Protein composition of whole colon tissue from untreated adult C57BL/6J mice (rows 1–443 of 1774)

Colons were removed from adult C57BL/6J mice kept on normal drinking water, serving as controls in a study of dextran sodium sulfate (DSS)-induced colitis. Each colon was rinsed of fecal material and opened lengthwise, and 1–2 cm segments were analysed whole by label-free mass spectrometry. Whole colon wall includes the epithelial lining, the underlying connective tissue and the thick smooth-muscle layers.

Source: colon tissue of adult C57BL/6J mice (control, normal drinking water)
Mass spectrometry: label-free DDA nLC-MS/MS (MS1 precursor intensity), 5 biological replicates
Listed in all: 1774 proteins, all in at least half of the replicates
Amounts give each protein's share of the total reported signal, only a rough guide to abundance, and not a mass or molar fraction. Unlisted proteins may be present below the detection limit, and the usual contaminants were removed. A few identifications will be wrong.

Myh11 [O08638]: 6.4%; Flna [Q8BTM8]: 4%; Alb [P07724]: 3.4%; Tagln [P37804]: 2.9%; Des [P31001]: 2.4%; Hba [P01942]: 2%; Cnn1 [Q08091]: 1.8%; Krt8 [P11679]: 1.6%; Actb [P60710]: 1.6%; Hbb-b1 [P02088]: 1.6%; Atp5f1b [P56480]: 1.6%; Ckmt1 [P30275]: 1.4%; Krt19 [P19001]: 1.3%.
Gapdh [P16858]: 1.3%; Hspa5 [P20029]: 1.3%; H4c1 [P62806]: 1.3%; Prdx6 [O08709]: 1.3%; Atp5f1a [Q03265]: 1.2%; Ppia [P17742]: 1.2%; Tpm2 [P58774]: 1.1%; Eef1a1 [P10126]: 1%; Csrp1 [P97315]: 0.96%; Vim [P20152]: 0.81%; Ckb [Q04447]: 0.79%; Dstn [Q9R0P5]: 0.69%; Vcl [Q64727]: 0.69%.
Mdh2 [P08249]: 0.65%; Eno1 [P17182]: 0.58%; Tln1 [P26039]: 0.55%; Tpm1 [P58771]: 0.54%; Adh1 [P00329]: 0.54%; Lgals4 [Q8K419]: 0.53%; Pfn1 [P62962]: 0.51%; Selenbp1 [P17563]: 0.51%; Pgk1 [P09411]: 0.5%; Pdia3 [P27773]: 0.49%; Hspa8 [P63017]: 0.49%; Lmna [P48678]: 0.46%; Myh9 [Q8VDD5]: 0.46%.
Myl9 [Q9CQ19]: 0.46%; Tpi1 [P17751]: 0.44%; Aldoa [P05064]: 0.44%; Anxa2 [P07356]: 0.42%; Aldh2 [P47738]: 0.41%; Hspd1 [P63038]: 0.39%; Ca2 [P00920]: 0.39%; Fhl1 [P97447]: 0.37%; Aco2 [Q99KI0]: 0.37%; Mylk [Q6PDN3]: 0.36%; Actn1 [Q7TPR4]: 0.35%; Ca1 [P13634]: 0.33%; Prdx1 [P35700]: 0.32%.
Tkt [P40142]: 0.32%; Txn [P10639]: 0.32%; Lum [P51885]: 0.32%; Eef2 [P58252]: 0.31%; Atp1a1 [Q8VDN2]: 0.29%; Flnc [Q8VHX6]: 0.29%; Agr2 [O88312]: 0.27%; Hsp90ab1 [P11499]: 0.27%; Tf [Q921I1]: 0.27%; Clca1 [Q9D7Z6]: 0.27%; Hadhb [Q99JY0]: 0.27%; Ppa1 [Q9D819]: 0.27%; Hsp90b1 [P08113]: 0.26%.
P4hb [P09103]: 0.26%; Cavin1 [O54724]: 0.24%; Lgals1 [P16045]: 0.24%; Cfl1 [P18760]: 0.24%; Vcp [Q01853]: 0.23%; Postn [Q62009]: 0.23%; Dcn [P28654]: 0.22%; Mdh1 [P14152]: 0.22%; Aldh1b1 [Q9CZS1]: 0.22%; Lpp [Q8BFW7]: 0.22%; Gstp1 [P19157]: 0.21%; Uqcrc1 [Q9CZ13]: 0.21%; Ldha [P06151]: 0.21%.
Muc2 [Q80Z19]: 0.21%; Ywhaz [P63101]: 0.21%; Flnb [Q80X90]: 0.21%; Hadha [Q8BMS1]: 0.2%; Anxa6 [P14824]: 0.2%; Nans [Q99J77]: 0.2%; Calr [P14211]: 0.19%; Hnrnpa2b1 [O88569]: 0.19%; Plec [Q9QXS1]: 0.19%; Hspa9 [P38647]: 0.19%; Actn4 [P57780]: 0.19%; Hnrnpa3 [Q8BG05]: 0.18%; Cs [Q9CZU6]: 0.18%.
Cmpk1 [Q9DBP5]: 0.18%; Sptan1 [P16546]: 0.18%; NP_001186225: 0.18%; Hspb1 [P14602]: 0.18%; Acat1 [Q8QZT1]: 0.18%; Lgals3 [P16110]: 0.17%; Hspg2 [Q05793]: 0.17%; Sptbn1 [Q62261]: 0.17%; Vdac1 [Q60932]: 0.16%; Prdx5 [P99029]: 0.15%; Etfa [Q99LC5]: 0.15%; Hadh [Q61425]: 0.15%; Wdr1 [O88342]: 0.14%.
Atp5po [Q9DB20]: 0.14%; Cltc [Q68FD5]: 0.14%; Gsn [P13020]: 0.14%; Vil1 [Q62468]: 0.14%; Gstm1 [P10649]: 0.14%; Cox6b1 [P56391]: 0.14%; Ethe1 [Q9DCM0]: 0.14%; Suclg2 [Q9Z2I8]: 0.13%; Anxa11 [P97384]: 0.13%; Rplp2 [P99027]: 0.13%; Slc25a5 [P51881]: 0.13%; Serpinb1a [Q9D154]: 0.13%; Glud1 [P26443]: 0.13%.
NP_034072: 0.13%; Uba1 [Q02053]: 0.13%; Hint1 [P70349]: 0.13%; Aspn [Q99MQ4]: 0.12%; Rpl12 [P35979]: 0.12%; Sdha [Q8K2B3]: 0.12%; Gdi2 [Q61598]: 0.12%; Pgam1 [Q9DBJ1]: 0.12%; Mvp [Q9EQK5]: 0.12%; Cap1 [P40124]: 0.12%; Acaa2 [Q8BWT1]: 0.12%; Ogn [Q62000]: 0.12%; Uqcrc2 [Q9DB77]: 0.12%.
Pdlim7 [Q3TJD7]: 0.12%; Dpysl2 [O08553]: 0.12%; Rpsa [P14206]: 0.12%; Pebp1 [P70296]: 0.12%; Anxa5 [P48036]: 0.12%; Palld [Q9ET54]: 0.12%; Ncl [P09405]: 0.12%; Atp5pd [Q9DCX2]: 0.12%; Park7 [Q99LX0]: 0.11%; Krt18 [P05784]: 0.11%; Etfb [Q9DCW4]: 0.11%; Fh [P97807]: 0.11%; Cox5a [P12787]: 0.11%.
Hnrnpu [Q8VEK3]: 0.11%; Bgn [P28653]: 0.11%; Arhgdia [Q99PT1]: 0.11%; Idh2 [P54071]: 0.11%; Cbr1 [P48758]: 0.11%; Fabp4 [P04117]: 0.11%; Tagln2 [Q9WVA4]: 0.11%; Pdlim3 [O70209]: 0.11%; Got2 [P05202]: 0.11%; Hmgb1 [P63158]: 0.11%; Gpi [P06745]: 0.11%; Gsto1 [O09131]: 0.11%; Idh1 [O88844]: 0.11%.
Pdlim1 [O70400]: 0.1%; Prdx2 [Q61171]: 0.1%; Hsp90aa1 [P07901]: 0.1%; Myh14 [Q6URW6]: 0.1%; Epcam [Q99JW5]: 0.1%; Iqgap1 [Q9JKF1]: 0.099%; Acads [Q07417]: 0.099%; H2az1 [P0C0S6]: 0.098%; Serpinb6 [Q60854]: 0.097%; Ehd2 [Q8BH64]: 0.096%; Idh3a [Q9D6R2]: 0.096%; Ywhae [P62259]: 0.096%; Ndufs1 [Q91VD9]: 0.095%.
Vdac2 [Q60930]: 0.095%; Aldh1l1 [Q8R0Y6]: 0.094%; Hspe1 [Q64433]: 0.094%; Ppib [P24369]: 0.093%; Coro1c [Q9WUM4]: 0.091%; Pygb [Q8CI94]: 0.091%; Serpinh1 [P19324]: 0.091%; Rplp1 [P47955]: 0.091%; Mtco2 [P00405]: 0.091%; Ogdh [Q60597]: 0.09%; Rack1 [P68040]: 0.088%; Rnh1 [Q91VI7]: 0.088%; Anxa3 [O35639]: 0.086%.
Ca3 [P16015]: 0.086%; Anxa4 [P97429]: 0.085%; Dld [O08749]: 0.085%; Aoc3 [O70423]: 0.085%; Echs1 [Q8BH95]: 0.085%; Pdhb [Q9D051]: 0.084%; Gfpt1 [P47856]: 0.083%; Cycs [P62897]: 0.082%; Anxa1 [P10107]: 0.082%; Fasn [P19096]: 0.081%; Tubb5 [P99024]: 0.08%; Cdh17 [Q9R100]: 0.079%; Itgb1 [P09055]: 0.079%.
Ugdh [O70475]: 0.079%; Pgm5 [Q8BZF8]: 0.077%; Atp1b1 [P14094]: 0.077%; Sdhb [Q9CQA3]: 0.076%; Eif5a [P63242]: 0.076%; Taldo1 [Q93092]: 0.076%; Tufm [Q8BFR5]: 0.076%; Hnrnpm [Q9D0E1]: 0.075%; Hnrnpab [Q99020]: 0.075%; Pcbp1 [P60335]: 0.075%; Prelp [Q9JK53]: 0.075%; Dync1h1 [Q9JHU4]: 0.074%; Synpo2 [Q91YE8]: 0.073%.
Ahcy [P50247]: 0.073%; Tgm2 [P21981]: 0.073%; Pgd [Q9DCD0]: 0.073%; Zg16 [Q8K0C5]: 0.073%; Col6a1 [Q04857]: 0.073%; Sri [Q6P069]: 0.072%; Rps3 [P62908]: 0.072%; Rplp0 [P14869]: 0.072%; Krt7 [Q9DCV7]: 0.072%; Atp5f1c [Q91VR2]: 0.071%; Dlat [Q8BMF4]: 0.071%; Hspa4 [Q61316]: 0.07%; Ckm [P07310]: 0.069%.
Cct2 [P80314]: 0.068%; Hnrnpl [Q8R081]: 0.068%; Dpysl3 [Q62188]: 0.068%; Phb1 [P67778]: 0.068%; Pdia6 [Q922R8]: 0.067%; Atic [Q9CWJ9]: 0.066%; Col14a1 [Q80X19]: 0.066%; Pabpc1 [P29341]: 0.066%; Lmnb1 [P14733]: 0.066%; Suclg1 [Q9WUM5]: 0.066%; Cct3 [P80318]: 0.065%; Akr1a1 [Q9JII6]: 0.065%; Tuba4a [P68368]: 0.065%.
Bdh1 [Q80XN0]: 0.065%; Acadm [P45952]: 0.064%; Cct6a [P80317]: 0.064%; Sod1 [P08228]: 0.064%; NP_001156418: 0.064%; NP_001033088: 0.064%; Gpx1 [P11352]: 0.064%; Nid1 [P10493]: 0.063%; Fn1 [P11276]: 0.063%; Cct4 [P80315]: 0.062%; Txndc5 [Q91W90]: 0.062%; Glo1 [Q9CPU0]: 0.062%; Lamc1 [P02468]: 0.062%.
Clic1 [Q9Z1Q5]: 0.062%; Krt20 [Q9D312]: 0.061%; Myl12b [Q3THE2]: 0.061%; Eef1b [O70251]: 0.06%; Maoa [Q64133]: 0.06%; Sqor [Q9R112]: 0.06%; Pkm [P52480]: 0.059%; Eno3 [P21550]: 0.059%; Ilk [O55222]: 0.059%; Hnrnpd [Q60668]: 0.058%; Ak2 [Q9WTP6]: 0.058%; Tpt1 [P63028]: 0.057%; Uqcrfs1 [Q9CR68]: 0.057%.
Phb2 [O35129]: 0.057%; Hnrnpc [Q9Z204]: 0.057%; Fam3d [P97805]: 0.056%; Ctnna1 [P26231]: 0.056%; Rps19 [Q9CZX8]: 0.056%; Actr3 [Q99JY9]: 0.055%; Capzb [P47757]: 0.054%; Cox4i1 [P19783]: 0.054%; NP_058043: 0.054%; Col1a1 [P11087]: 0.053%; Lta4h [P24527]: 0.053%; Ppp2r1a [Q76MZ3]: 0.053%; Cct5 [P80316]: 0.052%.
Acadl [P51174]: 0.052%; Pdia4 [P08003]: 0.052%; Tcp1 [P11983]: 0.051%; Aco1 [P28271]: 0.051%; Rrbp1 [Q99PL5]: 0.051%; Ezr [P26040]: 0.051%; Arpc5 [Q9CPW4]: 0.051%; Idh3g [P70404]: 0.05%; Ctsd [P18242]: 0.05%; Oxct1 [Q9D0K2]: 0.05%; Cct8 [P42932]: 0.05%; Pa2g4 [P50580]: 0.05%; Dlst [Q9D2G2]: 0.05%.
Col6a2 [Q02788]: 0.05%; Slmap [Q3URD3]: 0.049%; Oat [P29758]: 0.049%; Srsf3 [P84104]: 0.049%; Esd [Q9R0P3]: 0.049%; Nme2 [Q01768]: 0.048%; Atp5pf [P97450]: 0.048%; Sorbs1 [Q62417]: 0.048%; Rps14 [P62264]: 0.048%; Akr1b1 [P45376]: 0.048%; Hnrnpa1 [P49312]: 0.048%; Ptbp1 [P17225]: 0.047%; Crip1 [P63254]: 0.047%.
Ppp1r12a [Q9DBR7]: 0.047%; Immt [Q8CAQ8]: 0.047%; Ndufv1 [Q91YT0]: 0.046%; Npm1 [Q61937]: 0.046%; NP_035597: 0.046%; Tpm4 [Q6IRU2]: 0.046%; Gpa33 [Q9JKA5]: 0.046%; Gmds [Q8K0C9]: 0.046%; Snd1 [Q78PY7]: 0.046%; Prdx3 [P20108]: 0.046%; Decr1 [Q9CQ62]: 0.045%; Hk1 [P17710]: 0.045%; Rpl11 [Q9CXW4]: 0.045%.
Cyc1 [Q9D0M3]: 0.045%; Aifm1 [Q9Z0X1]: 0.045%; Rtcb [Q99LF4]: 0.045%; Tppp3 [Q9CRB6]: 0.045%; Gpx2 [Q9JHC0]: 0.045%; Akr1c13 [Q8VC28]: 0.045%; Rpn1 [Q91YQ5]: 0.045%; Syncrip [Q7TMK9]: 0.044%; Ndufv2 [Q9D6J6]: 0.044%; Tes [P47226]: 0.044%; Hao2 [Q9NYQ2]: 0.044%; Ugp2 [Q91ZJ5]: 0.044%; Rps7 [P62082]: 0.044%.
Ptges3 [Q9R0Q7]: 0.044%; Stip1 [Q60864]: 0.044%; Ran [P62827]: 0.044%; Ak3 [Q9WTP7]: 0.044%; Pgls [Q9CQ60]: 0.043%; Rps8 [P62242]: 0.042%; Ywhab [Q9CQV8]: 0.042%; Rps12 [P63323]: 0.042%; Psma5 [Q9Z2U1]: 0.042%; Pdha1 [P35486]: 0.041%; GeneID:67530 Uqcrb (NP_080495): 0.041%; Sucla2 [Q9Z2I9]: 0.041%; Cox6a1 [P43024]: 0.041%.
NP_570954: 0.04%; Scin [Q60604]: 0.04%; Rps27a [P62983]: 0.04%; Eppk1 [Q8R0W0]: 0.04%; Mif [P34884]: 0.04%; Actr2 [P61161]: 0.039%; Atox1 [O08997]: 0.039%; Acsf2 [Q8VCW8]: 0.039%; Eif4a1 [P60843]: 0.039%; Apoa1 [Q00623]: 0.039%; Klk1 [P15947]: 0.039%; Nmes1 [Q810Q5]: 0.039%; Acadvl [P50544]: 0.039%.
Ganab [Q8BHN3]: 0.039%; Coro1b [Q9WUM3]: 0.039%; Cct7 [P80313]: 0.038%; Psma7 [Q9Z2U0]: 0.038%; Rsu1 [Q01730]: 0.038%; Cndp2 [Q9D1A2]: 0.038%; Ywhaq [P68254]: 0.038%; Sorbs2 [Q3UTJ2]: 0.038%; Psme1 [P97371]: 0.038%; Rps3a [P97351]: 0.037%; Rps17 [P63276]: 0.037%; Cavin3 [Q91VJ2]: 0.037%; Pdxdc1 [Q99K01]: 0.037%.
Fbn1 [Q61554]: 0.037%; Abhd14b [Q8VCR7]: 0.036%; Gnb2 [P62880]: 0.036%; Serpinb5 [P70124]: 0.036%; Mthfd1 [Q922D8]: 0.036%; Hdlbp [Q8VDJ3]: 0.036%; Ctnnd1 [P30999]: 0.036%; Adk [P55264]: 0.035%; Arpc2 [Q9CVB6]: 0.035%; Aldh1a1 [P24549]: 0.035%; Abat [P61922]: 0.034%; Me2 [Q99KE1]: 0.034%; Gale [Q8R059]: 0.034%.
Nt5c [Q9JM14]: 0.034%; Pdcd6ip [Q9WU78]: 0.034%; Ywhah [P68510]: 0.034%; Psma1 [Q9R1P4]: 0.034%; Lmod1 [Q8BVA4]: 0.033%; Eprs1 [Q8CGC7]: 0.033%; Tgfb1i1 [Q62219]: 0.033%; Ddx1 [Q91VR5]: 0.033%; H2ac11/H2ac7/Hist1h2ao/… [C0HKE5]: 0.033%; Canx [P35564]: 0.033%; Arpc1b [Q9WV32]: 0.033%; Got1 [P05201]: 0.033%; Cfl2 [P45591]: 0.032%.
Cbr3 [Q8K354]: 0.032%; Itga5 [P11688]: 0.032%; Ivd [Q9JHI5]: 0.031%; Hnrnpf [Q9Z2X1]: 0.031%; Eef1g [Q9D8N0]: 0.031%; S100a10 [P08207]: 0.031%; Tubb4b [P68372]: 0.031%; Rpl5 [P47962]: 0.031%; Niban1 [Q3UW53]: 0.031%; Anp32a [O35381]: 0.03%; Hexb [P20060]: 0.03%; Qdpr [Q8BVI4]: 0.03%; Ube2n [P61089]: 0.03%.
Gnb1 [P62874]: 0.03%; Ndufa10 [Q99LC3]: 0.03%; Scp2 [P32020]: 0.03%; Slc25a4 [P48962]: 0.03%; Rps28 [P62858]: 0.03%; Sod2 [P09671]: 0.03%; Tst [P52196]: 0.029%; Acaa1a [Q921H8]: 0.029%; Ndufa5 [Q9CPP6]: 0.029%; Atp5me [Q06185]: 0.029%; Ppif [Q99KR7]: 0.029%; Vdac3 [Q60931]: 0.029%; Pzp [Q61838]: 0.029%.
Ahsg [P29699]: 0.029%; Msn [P26041]: 0.029%; Ddost [O54734]: 0.029%; Sfpq [Q8VIJ6]: 0.029%; Pfkp [Q9WUA3]: 0.029%; St13 [Q99L47]: 0.029%; Cox7a2 [P48771]: 0.029%; Kank2 [Q8BX02]: 0.028%; Nme1 [P15532]: 0.028%; Ddt [O35215]: 0.028%; Septin2 [P42208]: 0.028%; Capza1 [P47753]: 0.028%; Hpx [Q91X72]: 0.028%.
Lamb2 [Q61292]: 0.028%; Psap [Q61207]: 0.028%; Srsf1 [Q6PDM2]: 0.028%; Fermt2 [Q8CIB5]: 0.028%; Copa [Q8CIE6]: 0.027%; Glod4 [Q9CPV4]: 0.027%; Ddx3x [Q62167]: 0.027%; Pnp [P23492]: 0.027%; Gstm2 [P15626]: 0.027%; H1-3 [P43277]: 0.027%; Tpd52 [Q62393]: 0.027%; Gmppb [Q8BTZ7]: 0.027%; Mtpn [P62774]: 0.027%.
Ppp1r14a [Q91VC7]: 0.027%.

Smooth-muscle contractile and cytoskeletal proteins lead the list, including smooth-muscle myosin (Myh11), filamin-A, transgelin, desmin and calponin-1, reflecting the muscular layers of the colon wall. Epithelial markers such as keratins 8 and 19, galectin-4 and carbonic anhydrases 1 and 2 are also prominent, along with mitochondrial ATP synthase subunits and mitochondrial creatine kinase. Hemoglobin and albumin come from blood and interstitial fluid retained in the tissue.